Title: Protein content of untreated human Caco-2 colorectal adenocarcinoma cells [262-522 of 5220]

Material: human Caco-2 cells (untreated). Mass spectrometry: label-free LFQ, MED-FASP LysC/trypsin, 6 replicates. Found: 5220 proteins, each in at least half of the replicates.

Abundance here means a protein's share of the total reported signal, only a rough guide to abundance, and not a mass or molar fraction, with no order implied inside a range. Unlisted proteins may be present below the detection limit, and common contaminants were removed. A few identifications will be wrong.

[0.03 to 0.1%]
symbol	protein
ACAA2	3-ketoacyl-CoA thiolase, mitochondrial
ACADM	Medium-chain specific acyl-CoA dehydrogenase, mitochondrial
ACADS	Short-chain specific acyl-CoA dehydrogenase, mitochondrial
ACADSB	Short/branched chain specific acyl-CoA dehydrogenase, mitochondrial
ACADVL	Very long-chain specific acyl-CoA dehydrogenase, mitochondrial
ACAT2	Acetyl-CoA acetyltransferase, cytosolic
ACLY	ATP-citrate synthase
ACO1	Cytoplasmic aconitate hydratase
ACOT13	Acyl-coenzyme A thioesterase 13
ACTN1	Alpha-actinin-1
ACTR3	Actin-related protein 3
ACY3	N-acyl-aromatic-L-amino acid amidohydrolase (carboxylate-forming)
ADK	Adenosine kinase
AIFM1	Apoptosis-inducing factor 1, mitochondrial
AK4	Adenylate kinase 4, mitochondrial
AKR1A1	Aldo-keto reductase family 1 member A1
AKR1C1	Aldo-keto reductase family 1 member C1
AKR7A2	Aflatoxin B1 aldehyde reductase member 2
ALDH2	Aldehyde dehydrogenase, mitochondrial
ALDH5A1	Succinate-semialdehyde dehydrogenase, mitochondrial
ALDH9A1	4-trimethylaminobutyraldehyde dehydrogenase
ANK3	Ankyrin-3
ANP32A	Acidic leucine-rich nuclear phosphoprotein 32 family member A
ANXA6	Annexin A6
ANXA7	Annexin A7
AP2A2	AP-2 complex subunit alpha-2
APEX1	DNA repair nuclease/redox regulator APEX1
APMAP	Adipocyte plasma membrane-associated protein
APRT	Adenine phosphoribosyltransferase
ARF1	ADP-ribosylation factor 1
ASS1	Argininosuccinate synthase
ATP2A2	Sarcoplasmic/endoplasmic reticulum calcium ATPase 2
ATP5MG	ATP synthase F(0) complex subunit g, mitochondrial
ATP5PO	ATP synthase peripheral stalk subunit OSCP, mitochondrial
ATP6V1A	V-type proton ATPase catalytic subunit A
BCAP31	B-cell receptor-associated protein 31
BDH2	Dehydrogenase/reductase SDR family member 6
BPNT1	3'(2'),5'-bisphosphate nucleotidase 1
CAD	Multifunctional protein CAD
CALCOCO2	Calcium-binding and coiled-coil domain-containing protein 2
CAMK2D	Calcium/calmodulin-dependent protein kinase type II subunit delta
CAP1	Adenylyl cyclase-associated protein 1
CAPN2	Calpain-2 catalytic subunit
CAPNS1	Calpain small subunit 1
CCT6A	T-complex protein 1 subunit zeta
CCT7	T-complex protein 1 subunit eta
CDH1	Cadherin-1
CHCHD2/CHCHD2P9	Coiled-coil-helix-coiled-coil-helix domain-containing protein 2
CHMP4B	Charged multivesicular body protein 4b
COPB1	Coatomer subunit beta
COPE	Coatomer subunit epsilon
COX5B	Cytochrome c oxidase subunit 5B, mitochondrial
CRYL1	Lambda-crystallin homolog
CRYZ	Quinone oxidoreductase
CSTB	Cystatin-B
CTNNB1	Catenin beta-1
CTNND1	Catenin delta-1
CTSA	Lysosomal protective protein
CTTN	Src substrate cortactin
CYB5R3	NADH-cytochrome b5 reductase 3
CYP27A1	Sterol 26-hydroxylase, mitochondrial
DAD1	Dolichyl-diphosphooligosaccharide--protein glycosyltransferase subunit DAD1
DDAH1	N(G),N(G)-dimethylarginine dimethylaminohydrolase 1
DDOST	Dolichyl-diphosphooligosaccharide--protein glycosyltransferase 48 kDa subunit
DDX39B	Spliceosome RNA helicase DDX39B
DIAPH1	Protein diaphanous homolog 1
DLAT	Dihydrolipoyllysine-residue acetyltransferase component of pyruvate dehydrogenase complex, mitochondrial
DLST	Dihydrolipoyllysine-residue succinyltransferase component of 2-oxoglutarate dehydrogenase complex, mitochondrial
DPP7	Dipeptidyl peptidase 2
ECH1	Delta(3,5)-Delta(2,4)-dienoyl-CoA isomerase, mitochondrial
EEA1	Early endosome antigen 1
EEF1D	Elongation factor 1-delta
EHD1	EH domain-containing protein 1
EHHADH	Peroxisomal bifunctional enzyme
EIF2S3/EIF2S3B	Eukaryotic translation initiation factor 2 subunit 3
EIF3E	Eukaryotic translation initiation factor 3 subunit E
EIF4A1	Eukaryotic initiation factor 4A-I
EIF4A3	Eukaryotic initiation factor 4A-III
EIF4G1	Eukaryotic translation initiation factor 4 gamma 1
ELAVL1	ELAV-like protein 1
EML4	Echinoderm microtubule-associated protein-like 4
EPHX1	Epoxide hydrolase 1
EPHX2	Bifunctional epoxide hydrolase 2
EPPK1	Epiplakin
EPRS1	Bifunctional glutamate/proline--tRNA ligase
ERO1A	ERO1-like protein alpha
ERP29	Endoplasmic reticulum resident protein 29
ESD	S-formylglutathione hydrolase
FH	Fumarate hydratase, mitochondrial
FKBP3	Peptidyl-prolyl cis-trans isomerase FKBP3
FUBP1	Far upstream element-binding protein 1
GAA	Lysosomal alpha-glucosidase
GALM	Galactose mutarotase
GLB1	Beta-galactosidase
GLG1	Golgi apparatus protein 1
GLO1	Lactoylglutathione lyase
GLOD4	Glyoxalase domain-containing protein 4
GNB1	Guanine nucleotide-binding protein G(I)/G(S)/G(T) subunit beta-1
GRHPR	Glyoxylate reductase/hydroxypyruvate reductase
GSS	Glutathione synthetase
HACD3	Very-long-chain (3R)-3-hydroxyacyl-CoA dehydratase 3
HADH	Hydroxyacyl-coenzyme A dehydrogenase, mitochondrial
HDHD3	Haloacid dehalogenase-like hydrolase domain-containing protein 3
HEPH	Hephaestin
HEXB	Beta-hexosaminidase subunit beta
HK2	Hexokinase-2
HNRNPD	Heterogeneous nuclear ribonucleoprotein D0
HNRNPH1	Heterogeneous nuclear ribonucleoprotein H
HNRNPH3	Heterogeneous nuclear ribonucleoprotein H3
HNRNPL	Heterogeneous nuclear ribonucleoprotein L
HSD17B10	3-hydroxyacyl-CoA dehydrogenase type-2
HUWE1	E3 ubiquitin-protein ligase HUWE1
HYOU1	Hypoxia up-regulated protein 1
IARS2	Isoleucine--tRNA ligase, mitochondrial
IGF2BP2	Insulin-like growth factor 2 mRNA-binding protein 2
IGF2BP3	Insulin-like growth factor 2 mRNA-binding protein 3
IL6ST	Interleukin-6 receptor subunit beta
ILF2	Interleukin enhancer-binding factor 2
IMMT	MICOS complex subunit MIC60
IQGAP2	Ras GTPase-activating-like protein IQGAP2
KHDRBS1	KH domain-containing, RNA-binding, signal transduction-associated protein 1
KIF5B	Kinesin-1 heavy chain
KLC4	Kinesin light chain 4
LMO7	LIM domain only protein 7
LONP1	Lon protease homolog, mitochondrial
LTA4H	Leukotriene A-4 hydrolase
MAP4	Microtubule-associated protein 4
MAPRE1	Microtubule-associated protein RP/EB family member 1
MT-CO2	Cytochrome c oxidase subunit 2
MTTP	Microsomal triglyceride transfer protein large subunit
MYO1D	Unconventional myosin-Id
MYO6	Unconventional myosin-VI
MYO7B	Unconventional myosin-VIIb
NDUFS1	NADH-ubiquinone oxidoreductase 75 kDa subunit, mitochondrial
NIPSNAP1	Protein NipSnap homolog 1
NIT2	Omega-amidase NIT2
NME2	Nucleoside diphosphate kinase B
NOP56	Nucleolar protein 56
NOP58	Nucleolar protein 58
NPM1	Nucleophosmin
OLA1	Obg-like ATPase 1
P4HA1	Prolyl 4-hydroxylase subunit alpha-1
PA2G4	Proliferation-associated protein 2G4
PAICS	Bifunctional phosphoribosylaminoimidazole carboxylase/phosphoribosylaminoimidazole succinocarboxamide synthetase
PARP1	Poly [ADP-ribose] polymerase 1
PCBP1	Poly(rC)-binding protein 1
PCBP2	Poly(rC)-binding protein 2
PCK2	Phosphoenolpyruvate carboxykinase [GTP], mitochondrial
PDCD6IP	Programmed cell death 6-interacting protein
PDIA4	Protein disulfide-isomerase A4
PDLIM5	PDZ and LIM domain protein 5
PDXK	Pyridoxal kinase
PDZK1/PDZK1P1	Na(+)/H(+) exchange regulatory cofactor NHE-RF3
PEPD	Xaa-Pro dipeptidase
PGD	6-phosphogluconate dehydrogenase, decarboxylating
PGLS	6-phosphogluconolactonase
PKP2	Plakophilin-2
PPA1	Inorganic pyrophosphatase
PPP2R1A	Serine/threonine-protein phosphatase 2A 65 kDa regulatory subunit A alpha isoform
PRDX3	Thioredoxin-dependent peroxide reductase, mitochondrial
PRKAR2A	cAMP-dependent protein kinase type II-alpha regulatory subunit
PSMA1	Proteasome subunit alpha type-1
PSMA3	Proteasome subunit alpha type-3
PSMA6	Proteasome subunit alpha type-6
PSMA7	Proteasome subunit alpha type-7
PSMB1	Proteasome subunit beta type-1
PSMC2	26S proteasome regulatory subunit 7
PSMD11	26S proteasome non-ATPase regulatory subunit 11
PSMD3	26S proteasome non-ATPase regulatory subunit 3
PSMD5	26S proteasome non-ATPase regulatory subunit 5
PTBP1	Polypyrimidine tract-binding protein 1
RAB11B	Ras-related protein Rab-11B
RAB5C	Ras-related protein Rab-5C
RAB7A	Ras-related protein Rab-7a
RACK1	Small ribosomal subunit protein RACK1
RAD23B	UV excision repair protein RAD23 homolog B
RALB	Ras-related protein Ral-B
RALY	RNA-binding protein Raly
RAP1B/RAP1BL	Ras-related protein Rap-1b
RBM14	RNA-binding protein 14
REEP6	Receptor expression-enhancing protein 6
RNH1	Ribonuclease inhibitor
RNPEP	Aminopeptidase B
RPL10A	Large ribosomal subunit protein uL1
RPL12	Large ribosomal subunit protein uL11
RPL14	Large ribosomal subunit protein eL14
RPL15	Large ribosomal subunit protein eL15
RPL22	Large ribosomal subunit protein eL22
RPL23A	Large ribosomal subunit protein uL23
RPL29	Large ribosomal subunit protein eL29
RPL3	Large ribosomal subunit protein uL3
RPL5	Large ribosomal subunit protein uL18
RPL6	Large ribosomal subunit protein eL6
RPL7	Large ribosomal subunit protein uL30
RPL7A	Large ribosomal subunit protein eL8
RPLP2	Large ribosomal subunit protein P2
RPS12	Small ribosomal subunit protein eS12
RPS13	Small ribosomal subunit protein uS15
RPS16	Small ribosomal subunit protein uS9
RPS18	Small ribosomal subunit protein uS13
RPS19	Small ribosomal subunit protein eS19
RPS4X	Small ribosomal subunit protein eS4, X isoform
RPS5	Small ribosomal subunit protein uS7
RPS6	Small ribosomal subunit protein eS6
RPS6KA3	Ribosomal protein S6 kinase alpha-3
RPS8	Small ribosomal subunit protein eS8
RTN4	Reticulon-4
S100A6	Protein S100-A6
SCP2	Sterol carrier protein 2
SCRN2	Secernin-2
SDHA	Succinate dehydrogenase [ubiquinone] flavoprotein subunit, mitochondrial
SEC24A	Protein transport protein Sec24A
SEC24C	Protein transport protein Sec24C
SEC31A	Protein transport protein Sec31A
SEC61A1	Protein transport protein Sec61 subunit alpha isoform 1
SEPTIN9	Septin-9
SERBP1	SERPINE1 mRNA-binding protein 1
SERPINB1	Leukocyte elastase inhibitor
SF3B1	Splicing factor 3B subunit 1
SF3B2	Splicing factor 3B subunit 2
SF3B3	Splicing factor 3B subunit 3
SFPQ	Splicing factor, proline- and glutamine-rich
SFXN1	Sideroflexin-1
SHPK	Sedoheptulokinase
SLC25A1	Tricarboxylate transport protein, mitochondrial
SLC25A13	Electrogenic aspartate/glutamate antiporter SLC25A13, mitochondrial
SLC25A24	Mitochondrial adenyl nucleotide antiporter SLC25A24
SLC25A3	Solute carrier family 25 member 3
SLC35F5	Solute carrier family 35 member F5
SLC3A2	Amino acid transporter heavy chain SLC3A2
SND1	Staphylococcal nuclease domain-containing protein 1
SNRNP200	U5 small nuclear ribonucleoprotein 200 kDa helicase
SPR	Sepiapterin reductase
SRI	Sorcin
SRRM2	Serine/arginine repetitive matrix protein 2
SSB	Lupus La protein
ST13/ST13P4/ST13P5	Hsc70-interacting protein
STT3A	Dolichyl-diphosphooligosaccharide--protein glycosyltransferase subunit STT3A
SUCLA2	Succinate--CoA ligase [ADP-forming] subunit beta, mitochondrial
TAGLN2	Transgelin-2
TBCA	Tubulin-specific chaperone A
TECR	Very-long-chain enoyl-CoA reductase
TGM2	Protein-glutamine gamma-glutamyltransferase 2
TKFC	Triokinase/FMN cyclase
TM9SF3	Transmembrane 9 superfamily member 3
TPR	Nucleoprotein TPR
TRAP1	Heat shock protein 75 kDa, mitochondrial
TRIM28	Transcription intermediary factor 1-beta
TST	Thiosulfate sulfurtransferase
TUBB	Tubulin beta chain
UBE2I	SUMO-conjugating enzyme UBC9
UBE2V1	Ubiquitin-conjugating enzyme E2 variant 1
UBR4	E3 ubiquitin-protein ligase UBR4
UQCRC1	Cytochrome b-c1 complex subunit 1, mitochondrial
UQCRC2	Cytochrome b-c1 complex subunit 2, mitochondrial
USP14	Ubiquitin carboxyl-terminal hydrolase 14
USP5	Ubiquitin carboxyl-terminal hydrolase 5
VAPB	Vesicle-associated membrane protein-associated protein B/C
XPO1	Exportin-1
YWHAG	14-3-3 protein gamma
YWHAQ	14-3-3 protein theta